Title: Bacillus subtilis Uncharacterized phosphatase PhoE (phoE)

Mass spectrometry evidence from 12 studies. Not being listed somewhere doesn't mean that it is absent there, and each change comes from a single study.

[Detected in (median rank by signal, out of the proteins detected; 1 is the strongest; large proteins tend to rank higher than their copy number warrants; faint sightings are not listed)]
• pellicle biofilm: no. 550 of 2500 (1 study)
• cultured cells: no. 560 of 1700 (8 studies, middle half 460 to 650)
• spores and germinating cells: no. 580 of 1500 (1 study)
• spores: no. 740 of 1500 (2 studies, 670 to 800)

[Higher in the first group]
• 3% ethanol (60 min) vs untreated — Bacillus subtilis PY79 wild-type cells — 4.6× (n=3)
• 3% ethanol (60 min) vs untreated, in stressosome deletion strain — Bacillus subtilis PY79 cells with clean deletion of rsbRA-rsbS and all other stressosome components — 3.1× (n=3)
• 3% ethanol (60 min) vs untreated, in rsbRA/rsbS stop-codon strain — Bacillus subtilis PY79 cells with stop codons in rsbRA and rsbS and deletion of other stressosome components — 3× (n=3)